== Adamtsl2 (ADAMTS-like protein 2), Mus musculus ==

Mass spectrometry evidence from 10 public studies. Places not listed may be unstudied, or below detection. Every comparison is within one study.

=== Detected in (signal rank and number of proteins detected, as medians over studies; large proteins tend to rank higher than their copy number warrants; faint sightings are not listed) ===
blood plasma	no. 1100 of 1700 (2 studies, 660 to 1600)
blood myeloid cells	no. 2700 of 6000 (1 study)
left atrium	no. 2700 of 5500 (1 study)
right atrium	no. 3300 of 5500 (1 study)
thoracic aorta	no. 4200 of 7900 (1 study)

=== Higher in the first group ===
NP-40 soluble fraction of left ventricles of 14-17 week old mice | Rbm20 P635L knock-in vs wild type | 1.3× (n=6)
NP-40 soluble fraction of left ventricles of 14-17 week old mice | Rbm20 R636Q knock-in vs wild type | 1.5× (n=6)
cytoplasmic fraction of livers from 3-month-old C57BL/6 mice | hepatocyte-specific Atg7 knockout vs control | 2.1×
lung tissue of mice | bleomycin-induced fibrosis at day 28 vs healthy day 0 | 2.5× (n=4)
lung of adult C57BL/6J mice | bleomycin (21 days) vs PBS, in wild type | 1.4× (n=3)

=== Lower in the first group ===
extracellular vesicles from J774 mouse macrophage cultures | Coxiella burnetii infection vs uninfected | 1.6×

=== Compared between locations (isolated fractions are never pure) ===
heart tissue of mice | left atrium vs left ventricle | quantified only in left atrium (n=3)